Positive-ion lipid profile of wild-type mouse tibialis anterior muscle (rows 1–136 of 273)

Lipids were extracted from tibialis anterior muscles of wild-type mice and analysed by reversed-phase liquid chromatography-mass spectrometry in positive ion mode. This mode detects phosphatidylcholines, sphingomyelins, lysophospholipids and neutral lipids such as di- and triacylglycerols and cholesteryl esters.

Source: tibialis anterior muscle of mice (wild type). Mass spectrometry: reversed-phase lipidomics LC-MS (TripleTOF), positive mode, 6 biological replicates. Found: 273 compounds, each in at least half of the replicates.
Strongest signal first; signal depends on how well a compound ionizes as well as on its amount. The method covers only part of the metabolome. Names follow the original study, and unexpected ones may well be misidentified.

- PC 38:6
- PC 34:1
- PC 38:5
- PC 40:6
- PC 38:7
- PC 34:2
- PC 40:8
- TG 52:3
- TG 52:2
- TG 52:4
- TG 50:2
- PC 36:3
- PC 32:0
- TG 54:4
- TG 54:3
- TG 50:3
- TG 50:1
- PE P-38:6
- PC 36:6
- TG 54:5
- PC 36:2
- PC 38:4
- PE 40:7
- PC 36:1
- LPC 16:0
- PE 40:8
- LPC 22:6
- TG 48:2
- PE 38:6
- PC 40:5
- PE P-40:6
- PE 38:4
- PE 40:5
- TG 52:5
- TG 48:1
- SM 36:1
- TG 50:4
- TG 54:6
- TG 54:2
- TG 52:1
- DG 34:2
- PE 44:11
- PE 38:5
- LPC 18:0
- TG 48:3
- TG 48:0
- DG 32:0
- SM 42:2
- SM 34:1
- PE P-38:5
- DG 36:3
- DG 36:2
- TG 50:0
- PC 37:6
- TG 54:7
- PE 36:2
- TG 46:2
- TG 56:7
- SM 42:1
- LPC 18:1
- TG 46:1
- PC 42:10
- PC 40:9
- PE P-36:2
- PE P-40:5
- SM 40:1
- LPE 22:6
- TG 56:6
- DG 36:4
- TG 56:4
- TG 56:8
- TG 50:5
- TG 52:6
- SM 38:1
- LPC 20:4
- TG 51:2
- PE 44:12
- LPC 18:2
- TG 46:0
- DG 40:7
- PC 44:11
- TG 56:5
- PE 40:9
- TG 53:3
- TG 51:3
- DG 38:5
- LPC 22:5
- PE 38:7
- TG 53:2
- PE 36:4
- PE P-34:1
- LPE 18:0
- DG 38:6
- PE 39:6
- TG 56:3
- PE 38:3
- PE P-36:4
- TG 58:8
- SM 36:0
- TG 49:2
- TG 51:1
- TG 54:1
- TG 53:4
- DG 36:1
- DG 32:1
- TG 54:8
- DG 34:0
- SM 41:1
- TG 52:0
- TG 51:4
- PE 36:3
- DG 34:3
- TG 46:3
- PC 42:9
- PC 35:4
- TG 58:9
- TG 58:7
- TG 49:1
- TG 49:3
- TG 55:3
- PC 42:6
- TG 44:1
- SM 40:2
- PC 42:11
- TG 56:9
- DG 38:4
- DG 30:0
- DG 38:3
- DG 40:6
- PE 42:7
- TG 44:2
- LPC P-18:0
- SM 34:2
- PE 42:8
- LPC 16:1
- PC 39:4

Phosphatidylcholines dominate, led by PC 38:6, a species that typically carries docosahexaenoic acid. Triacylglycerols are prominent as well. They can come from lipid droplets within fibres or from adipose tissue between and around the muscle, so their levels depend partly on dissection.